# 4-Acetamidobutanoic acid

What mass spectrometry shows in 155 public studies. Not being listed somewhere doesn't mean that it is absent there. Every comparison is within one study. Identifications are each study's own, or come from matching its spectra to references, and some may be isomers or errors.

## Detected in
- blood plasma (Homo sapiens)  30 studies
- blood serum (Homo sapiens)  16 studies
- blood serum (Mus musculus)  10 studies
- blood plasma (Mus musculus)  9 studies
- urine (Homo sapiens)  8 studies
- liver (Mus musculus)  8 studies
- feces (Homo sapiens)  7 studies
- cecal contents (Mus musculus)  4 studies
- cerebrospinal fluid (Homo sapiens)  3 studies
- feces (Mus musculus)  3 studies
- kidney (Mus musculus)  3 studies
- liver (Rattus norvegicus)  3 studies
- blood (Homo sapiens)  2 studies
- HEK293T cells (Homo sapiens)  2 studies
- brain (Mus musculus)  2 studies
- CD8+ T cells (Mus musculus)  2 studies
- urine (Mus musculus)  2 studies
- peritoneal macrophages (Mus musculus)  2 studies
- spleen (Mus musculus)  2 studies
- bone marrow-derived macrophages (Mus musculus)  2 studies
- blood plasma (Rattus norvegicus)  2 studies
- feces (microbial community with Homo sapiens)  2 studies
- eggs (Aedes albopictus)  1 study
- whole animal (Aphaenogaster picea)  1 study
- uterine fluid (Bos taurus)  1 study
- skeletal muscle (Bos taurus)  1 study
- cultured cells (Candida albicans)  1 study
- blood serum (Canis lupus familiaris)  1 study
- MDCK cells (Canis lupus familiaris)  1 study
- blood plasma (Capra hircus)  1 study
- milk (Capra hircus)  1 study
- edible part (Cicer arietinum)  1 study
- plant tissue (Clematis chinensis)  1 study
- head (Drosophila melanogaster)  1 study
- cultured cells (Eggerthella lenta)  1 study
- cultured cells (Fusobacterium nucleatum)  1 study
- pancreas (Homo sapiens)  1 study
- scalp (Homo sapiens)  1 study
- melanoma cells (Homo sapiens)  1 study
- BeWo cells (Homo sapiens)  1 study
- prostate (Homo sapiens)  1 study
- cord blood plasma (Homo sapiens)  1 study
- blood serum (Homo sapiens with Plasmodium falciparum)  1 study
- liver (Homo sapiens)  1 study
- platelets (Homo sapiens)  1 study
- HOG cells (Homo sapiens)  1 study
- thyroid (Homo sapiens)  1 study
- fallopian tube epithelial cells (Homo sapiens)  1 study
- ovarian cancer cells (Homo sapiens)  1 study
- amniotic fluid (Homo sapiens)  1 study
- CD8 CAR-T cells (Homo sapiens)  1 study
- MDA-MB-231 cells (Homo sapiens)  1 study
- A549 cells (Homo sapiens)  1 study
- vitreous humor (Homo sapiens)  1 study
- red blood cells (Homo sapiens)  1 study
- cerebellum (Homo sapiens)  1 study
- lymphoblastoid cell lines (Homo sapiens)  1 study
- cultured cells (Lacticaseibacillus casei)  1 study
- blood plasma (Macaca mulatta)  1 study
- glioblastoma neurospheres (Mus musculus)  1 study
- cecal contents (Mus musculus with Clostridioides difficile)  1 study
- kidney cortex (Mus musculus)  1 study
- urine (Mus musculus with Bacteroides thetaiotaomicron with Collinsella aerofaciens with Eubacterium rectale with Parabacteroides distasonis with Edwardsiella tarda)  1 study
- urine (Mus musculus with Bacteroides thetaiotaomicron with Collinsella aerofaciens with Eubacterium rectale with Parabacteroides distasonis with Edwardsiella tarda with Clostridium sporogenes)  1 study
- urine (Mus musculus with Bacteroides thetaiotaomicron)  1 study
- urine (Mus musculus with Clostridium sporogenes)  1 study
- urine (Mus musculus with Anaerostipes sp.)  1 study
- urine (Mus musculus with Citrobacter portucalensis)  1 study
- blood plasma (Mus musculus with Plasmodium chabaudi)  1 study
- peritoneal macrophages (Mus musculus with Homo sapiens)  1 study
- red blood cells (Mus musculus)  1 study
- duodenum (Mus musculus)  1 study
- cerebrospinal fluid (Mus musculus)  1 study
- spleen B cells (Mus musculus)  1 study
- hypothalamus neurons (Mus musculus)  1 study
- hippocampus (Mus musculus)  1 study
- cultured kidney cells (Mus musculus)  1 study
- frontal cortex (Mus musculus)  1 study
- bone marrow-derived macrophages (Mus musculus with Escherichia coli)  1 study
- lung tumor-derived cell lines (Mus musculus)  1 study
- CD4+ T cells (Mus musculus)  1 study
- astrocytes (Mus musculus)  1 study
- portal vein plasma (Mus musculus)  1 study
- edible part (Ocimum basilicum)  1 study
- fruit (Phoenix dactylifera)  1 study
- amniotic fluid (Rattus norvegicus)  1 study
- right ventricle (Rattus norvegicus)  1 study
- hippocampus (Rattus norvegicus)  1 study
- heart (Rattus norvegicus)  1 study
- kidney (Rattus norvegicus)  1 study
- small intestine (Rattus norvegicus)  1 study
- cerebral cortex (Rattus norvegicus)  1 study
- plant tissue (Robinia pseudoacacia)  1 study
- cultured cells (Salmonella enterica)  1 study
- blood plasma (Tamiasciurus hudsonicus)  1 study
- cultured cells (Trypanosoma brucei brucei)  1 study
- feces (microbial community with Mus musculus)  1 study

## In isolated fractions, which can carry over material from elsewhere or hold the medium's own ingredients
- cultured cells, culture medium (Escherichia coli)  1 study
- culture medium (Homo sapiens)  1 study
- CAR-T cells, culture medium (Homo sapiens)  1 study
- lymphoblastoid cell lines, culture medium (Homo sapiens)  1 study
- culture medium (Mus musculus)  1 study
- cultured cells, culture medium (Veillonella parvula)  1 study

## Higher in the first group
- septic shock with gram-negative bloodstream infection vs ICU controls — blood plasma of adult intensive care unit patients — 2.6-fold (n=21)
- septic shock vs ambulatory controls — plasma from adult humans — 4.4-fold (n=19)
- bacteremia without sepsis vs ambulatory controls — plasma from adult humans — 2-fold (n=18)
- cardiogenic shock vs ambulatory controls — plasma from adult humans — 2.2-fold (n=19)
- vancomycin vs no antibiotic, both on high-fat diet — cardiac puncture plasma of male C57BL/6J mice — 3.2-fold (n=7)
- vancomycin vs no antibiotic, both on high-fat diet — portal vein plasma of male C57BL/6J mice — 2.7-fold (n=7)
- SIV infection (14 days) vs uninfected, both on caloric restriction — plasma of adult rhesus macaques — 1.8-fold (n=6)
- antibiotic cocktail vs normal drinking water, both exposed to air — serum of adult male C57BL/6J mice — 2-fold (n=7)
- STZ plus high-fat diet (STAM) vs control at 10 weeks of age — serum of male C57BL/6 STAM-model mice at 10 weeks of age — 2.2-fold (n=5)
- gallstone disease with Liver-Gallbladder Damp-Heat syndrome vs healthy — serum of adult humans with gallstone disease vs serum of adult humans — 1.5-fold (n=28)
- cholelithiasis with Liver-Gallbladder Damp-Heat syndrome vs healthy — serum of adults with cholelithiasis vs serum of adults — 1.9-fold (n=28)
- Pgd knockout vs Pgd flox/flox control — activated splenic CD8+ T cells from mice, cultured 24 h with anti-CD3, anti-CD28 and IL-2 — 1.8-fold (n=3)
- conventional microbiota vs germ-free — cecal contents of adult male Swiss Webster mice — 1.9-fold (n=3)
- simplified microbiota colonization vs germ-free — cecum content of 12-week-old mice — 3-fold (n=8)
- SPF microbiota colonization vs germ-free — cecum content of 12-week-old mice — 2-fold (n=7)
- 129S1 vs C57BL/6J — cecal contents of male 129S1 mice fed a high-fat diet vs cecal contents of male C57BL/6J mice fed a high-fat diet — 4.4-fold (n=6)
- 129S6 vs C57BL/6J — cecal contents of male 129S6 mice fed a high-fat diet vs cecal contents of male C57BL/6J mice fed a high-fat diet — 2.5-fold (n=6)
- conventional microbiota vs germ-free — feces of adult male Swiss Webster mice — 2.5-fold (n=3)
- age 24 months vs birth — feces of infants and young children — 2.1-fold (n=40)
- Altered Schaedler flora colonization vs germ-free — feces of adult male C57BL/6 mice — 3.3-fold (n=6)
- specific pathogen free microbiota vs germ-free — feces of adult male C57BL/6 mice — 2.9-fold (n=6)
- involution day 4 vs lactation day 10 — liver of female rats — 1.9-fold (n=4)

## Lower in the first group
- iron dextran vs saline, not irradiated — blood plasma of mice — 1.7-fold (n=4)
- high-fat diet vs control diet, in wild-type mice — plasma of male and female mice — 2-fold (n=10)
- high-fat diet vs control diet, in Dp16 mice — plasma of male and female mice — 2-fold (n=10)
- Sirt2 knockout vs wild type — CD8+ T cells purified from mouse spleen and stimulated with anti-CD3 for 72 h — 2.2-fold (n=4)
- 11 Gy irradiation vs no irradiation, both after saline infusion — liver of adult mice — 2.7-fold (n=4)
- SC144 vs vehicle, both in monocrotaline rats — right ventricular free wall of adult male rats — 1.6-fold (n=10)